Title: Streptomyces coelicolor SCO3485 (LacI-family transcriptional regulator)

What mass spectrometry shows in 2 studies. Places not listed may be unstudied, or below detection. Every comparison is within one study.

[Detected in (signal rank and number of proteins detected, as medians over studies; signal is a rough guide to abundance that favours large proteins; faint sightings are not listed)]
cultured cells: rank 480 of 2000 (2 studies, 440 to 510)

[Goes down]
strain 2H1A vs wild type — Streptomyces coelicolor colonies grown on SFM agar — 2.9-fold (n=3)
strain 2H1I vs wild type — Streptomyces coelicolor colonies grown on SFM agar — 2.2-fold (n=3)
strain 8H1B vs wild type — Streptomyces coelicolor colonies grown on SFM agar — 3.3-fold (n=3)
strain 9H1A vs wild type — Streptomyces coelicolor colonies grown on SFM agar — 5.3-fold (n=3)
strain 9H1B vs wild type — Streptomyces coelicolor colonies grown on SFM agar — 3.1-fold (n=3)
atrA overexpression vs empty vector, both in scbA deletion strain, 27 h — Streptomyces coelicolor A3(2) scbA deletion strains grown on solid 79NG medium — 2-fold (n=3)